== UPF1 Regulator of nonsense transcripts 1 homolog, Arabidopsis thaliana ==

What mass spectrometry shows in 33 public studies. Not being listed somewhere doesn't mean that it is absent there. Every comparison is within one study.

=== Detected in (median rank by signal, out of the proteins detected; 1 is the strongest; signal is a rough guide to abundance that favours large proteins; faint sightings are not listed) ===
cell suspension culture; rank 1500 of 4800 (1 study)
seed; rank 2400 of 7800 (1 study)
leaf; rank 1700 of 3800 (2 studies, 1500 to 1900)
seedling; rank 2200 of 5200 (10 studies, middle half 1800 to 2500)
whole plant; rank 2500 of 4800 (4 studies, 2200 to 4900)
mature pollen; rank 2500 of 3700 (1 study)
root; rank 3100 of 5700 (6 studies, 1400 to 3800)
shoot; rank 3000 of 5000 (2 studies, 2100 to 4000)

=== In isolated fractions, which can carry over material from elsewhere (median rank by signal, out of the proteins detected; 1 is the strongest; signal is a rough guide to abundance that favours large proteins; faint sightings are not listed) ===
cultured cells, clathrin-coated vesicles; rank 600 of 3400 (1 study)
cell suspension culture, soluble fraction; rank 1600 of 6000 (1 study)

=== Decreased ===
Cvi-0 vs Col-0, imbibed seeds, monosomal fraction [seeds of Arabidopsis thaliana accession Cvi-0 vs seeds of Arabidopsis thaliana accession Col-0]: 2.5x (n=3)
carbon starvation vs control with carbon [Arabidopsis thaliana Col-0 plants]: 2x (n=4)
carbon starvation vs control with carbon, in atg5 knockout [Arabidopsis thaliana plants]: 1.8x (n=4)
carbon starvation vs control with carbon, in atg7 knockout [Arabidopsis thaliana plants]: 1.7x (n=4)
carbon starvation vs control with carbon, in atg8 nine-gene mutant [Arabidopsis thaliana plants]: 1.9x (n=4)

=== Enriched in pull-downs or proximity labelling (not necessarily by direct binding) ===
NRPD1-3xFLAG pull-down vs nrpd1-3 mutant without tag [anti-FLAG pull-downs from flowers of Arabidopsis thaliana]: 6.2x (n=3)
GFP-AGO1 pull-down vs Col-0 (no GFP) control pull-down, both after 1 h at 37°C [anti-GFP pull-downs from Arabidopsis thaliana seedlings]: quantified only in GFP-AGO1 bait (n=4)
AtGRP7 RNA bait pull-down vs empty beads [AtGRP7 RNA-bait pull-downs from nuclear protein extract of Arabidopsis thaliana seedlings vs empty-bead pull-downs from nuclear protein extract of Arabidopsis thaliana seedlings]: 150x (n=4)
AHA-labelled click enrichment vs no-AHA control [click-enriched newly synthesized proteins from Arabidopsis thaliana seedlings]: 2.1x (n=4)
TurboID-ROP6 pull-down vs TurboID-YFP alone, both mock-treated [streptavidin pull-downs from 7-day-old Arabidopsis thaliana seedlings expressing TurboID-Venus-ROP6 vs streptavidin pull-downs from 7-day-old Arabidopsis thaliana seedlings expressing TurboID-YFP]: quantified only in ROP6 mock (n=3)

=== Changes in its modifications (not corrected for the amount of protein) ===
S75 phosphorylation (Q9FJR0): phosphate vs phosphate-starved [Arabidopsis thaliana suspension cell cultures]: 2.9x lower (n=4)